**Clcn6 – H(+)/Cl(-) exchange transporter 6 in Mus musculus [O35454]**

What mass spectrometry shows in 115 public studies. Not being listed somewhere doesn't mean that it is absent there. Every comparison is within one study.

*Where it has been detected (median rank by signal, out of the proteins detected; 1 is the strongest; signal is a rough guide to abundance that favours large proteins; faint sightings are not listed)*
  hippocampal neurons [rank 1700 of 7300 (2 studies, 1400 to 2000)]
  cultured hippocampal neurons [rank 1300 of 4400 (1 study)]
  primary neurons [rank 2000 of 9200 (1 study)]
  thalamus [rank 2200 of 8800 (1 study)]
  mixed forebrain culture [rank 1400 of 3300 (1 study)]
  dorsal root ganglion [rank 2600 of 7900 (3 studies, 2100 to 2800)]
  brainstem [rank 2200 of 5000 (2 studies, 1500 to 3000)]
  cortical neurons (Mus musculus with West Nile virus) [rank 2300 of 4800 (1 study)]
  brain endothelial cells [rank 2900 of 7200 (1 study)]
  cortical neurons [rank 2700 of 5800 (6 studies, 1800 to 3400)]
  cortex [rank 3100 of 6700 (1 study)]
  hypothalamus [rank 3000 of 6300 (5 studies, 1900 to 3600)]
  nucleus accumbens [rank 2800 of 5400 (1 study)]
  cerebral cortex [rank 3100 of 6500 (10 studies, middle half 2900 to 4100)]
  Neuro-2a cells [rank 3300 of 7200 (2 studies, 2900 to 3700)]
  hippocampus [rank 3000 of 5800 (19 studies, middle half 2300 to 3400)]
  spinal cord [rank 2900 of 5300 (2 studies, 1600 to 4200)]
  subcutaneous adipose tissue [rank 3700 of 8700 (1 study)]
  striatum [rank 3500 of 7200 (4 studies, 3000 to 3600)]
  brown adipose tissue [rank 3700 of 7900 (1 study)]
  brain [rank 3300 of 6300 (22 studies, middle half 3000 to 4000)]
  retina [rank 3600 of 6700 (4 studies, 2800 to 3800)]
  dentate gyrus [rank 3100 of 4700 (1 study)]
  neural retina [rank 3600 of 6200 (2 studies, 3400 to 3700)]
  forebrain [rank 4000 of 7600 (1 study)]
  cerebellum [rank 3800 of 6600 (5 studies, 1500 to 4400)]
  ML-1 cells [rank 4000 of 7000 (1 study)]
  visceral adipose tissue [rank 4500 of 8700 (1 study)]
  prefrontal cortex [rank 3600 of 5600 (2 studies, 3300 to 3800)]
  spinal cord stem cell cultures [rank 3400 of 4900 (1 study)]
  bone marrow-derived macrophages [rank 4300 of 7800 (1 study)]
  mini-oocytes [rank 3900 of 6000 (1 study)]
  sciatic nerve [rank 4400 of 7200 (2 studies, 3700 to 5000)]
  embryonic stem cells [rank 4500 of 7200 (1 study)]
  neural progenitor cells [rank 4300 of 6300 (1 study)]
  embryo head [rank 5100 of 7400 (1 study)]
  MIN6 cells [rank 5400 of 8300 (1 study)]
  kidney [rank 7300 of 11000 (1 study)]

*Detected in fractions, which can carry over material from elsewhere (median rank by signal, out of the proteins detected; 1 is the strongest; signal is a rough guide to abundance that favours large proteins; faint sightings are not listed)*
  brain, membranes [rank 810 of 4300 (2 studies, 800 to 820)]
  cortical neuron soma, soma [rank 1700 of 5800 (1 study)]
  cerebral cortex, synaptoneurosomes [rank 2500 of 8600 (1 study)]

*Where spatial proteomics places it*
  lysosome [E14TG2a cells]

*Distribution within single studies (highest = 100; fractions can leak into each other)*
  brain 100, kidney 19, liver 16
  dorsal root ganglion 100, dorsal spinal cord 57, sciatic nerve 36

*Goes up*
  activated vs naive, in primary B cells from mouse lymph nodes: quantified only in Activated control (n=3)
  Compound 27 Elovl1 inhibitor (7 days) vs vehicle, in membrane fraction of bone marrow cells from INR leukemic mice co-cultured with bone marrow endothelial cells: 1.7-fold (n=3)
  APP transgenic vs wild type, both vehicle-treated, in cortical membrane fraction of female B6C3F1/J mice, reconstituted in peptidiscs: 2.2-fold (n=3)
  lysolecithin lesion at 7 dpi vs no injection, in corpus callosum of mice: 1.6-fold (n=4)
  lysolecithin lesion at 14 dpi vs no injection, in corpus callosum of mice: 1.5-fold (n=5)
  5xFAD vs wild type, in hippocampus of mice: 1.6-fold (n=6)
  5xFAD vs wild type, both placebo-treated, in P2 crude membrane fraction of hippocampus from mice: 1.6-fold (n=7)
  IL-4 vs untreated, in cultured primary mouse mast cells: 1.9-fold (n=4)
  IgE and IL-4 vs untreated, in cultured primary mouse mast cells: 2.5-fold (n=4)
  IL-4 and IL-33 vs untreated, in cultured primary mouse mast cells: 2-fold (n=4)
  IgE, IL-4 and IL-33 vs untreated, in cultured primary mouse mast cells: 1.9-fold (n=4)
  Ndufs4 knockout vs non-targeting control, in allograft tumors of mouse melanoma cells grown in C57BL/6 mice: 1.4-fold (n=4)
  bafilomycin A1 vs mock, in MutuDC dendritic cell line from mouse: 2.8-fold (n=3)
  fluvastatin pre-treatment vs none, both LPS + IL-4 in normal medium, in splenic B cells from adult C57BL/6J mice: 2.3-fold (n=4)

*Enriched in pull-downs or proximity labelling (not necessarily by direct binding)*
  TMEM192-3xHA anti-HA LysoIP vs untagged background, cells expressing human APOE3, in anti-HA lysosome immunoprecipitates from mouse Neuro-2a neuroblastoma cells: 10-fold (n=3)
  TMEM192-3xHA anti-HA LysoIP vs untagged background, cells expressing human APOE4, in anti-HA lysosome immunoprecipitates from mouse Neuro-2a neuroblastoma cells: 7.6-fold (n=3)
  anti-DDX41 pull-down from wild-type vs IgG control pull-down, in anti-DDX41 or IgG immunoprecipitates from mouse retina: 30-fold (n=4)
  APEX2 labeling vs APEX2-negative control, in streptavidin pull-downs from ventral midbrain of adult mice with APEX2 expressed in dopaminergic neurons: quantified only in VM APEX2 (n=4)

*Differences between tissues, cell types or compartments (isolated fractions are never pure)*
  brain capillary fraction vs whole brain lysate, in Mus musculus: 2.7-fold lower (n=4)
  dorsal spinal cord vs dorsal root ganglia, in Mus musculus: 1.7-fold lower (n=6)
  kidney vs brain, in Mus musculus: 5.4-fold lower (n=2)
  liver vs brain, in Mus musculus: 6.3-fold lower (n=2)

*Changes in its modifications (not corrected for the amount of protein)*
  Y48 phosphotyrosine (O35454): Fgfr2 lacking exon 18 vs full-length Fgfr2, in mouse NMuMG mammary epithelial cells stably expressing the indicated construct: 1.6-fold higher (n=3)